# Bacillus subtilis Large ribosomal subunit protein bL19 (rplS) [O31742]

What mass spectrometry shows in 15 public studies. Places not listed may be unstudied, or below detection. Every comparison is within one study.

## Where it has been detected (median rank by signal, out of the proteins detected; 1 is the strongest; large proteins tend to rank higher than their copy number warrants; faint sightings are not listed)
* cultured cells — no. 65 of 1600 (9 studies, middle half 50 to 240)
* pellicle biofilm — no. 120 of 2500 (1 study)
* spores — no. 320 of 1500 (2 studies, 280 to 370)
* spores and germinating cells — no. 520 of 1500 (1 study)

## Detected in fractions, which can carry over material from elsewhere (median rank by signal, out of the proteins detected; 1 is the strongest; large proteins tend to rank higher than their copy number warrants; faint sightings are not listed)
* cultured cells, cytosol — no. 50 of 930 (2 studies, 17 to 83)
* cultured cells, soluble fraction — no. 92 of 1700 (1 study)

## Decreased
* 3% ethanol (60 min) vs untreated [Bacillus subtilis PY79 wild-type cells]: 1.8-fold (n=3)
* 3% ethanol (60 min) vs untreated, in stressosome deletion strain [Bacillus subtilis PY79 cells with clean deletion of rsbRA-rsbS and all other stressosome components]: 1.7-fold (n=3)
* 60 min at 54 °C vs before heat shock, wild type [Bacillus subtilis cultures grown in LB medium at 37 °C]: 1.9-fold (n=3)
* 60 min at 54 °C vs before heat shock, ymcA deletion [Bacillus subtilis cultures grown in LB medium at 37 °C]: 1.6-fold (n=3)
* transition phase vs late exponential phase, wild type [Bacillus subtilis 168 cells grown in LB]: 2.2-fold (n=4)
* transition phase vs late exponential phase, ymcA deletion [Bacillus subtilis 168 cells grown in LB]: 1.8-fold (n=4)
* transition phase vs late exponential phase, (p)ppGpp0 mutant [Bacillus subtilis 168 cells grown in LB]: 1.6-fold (n=4)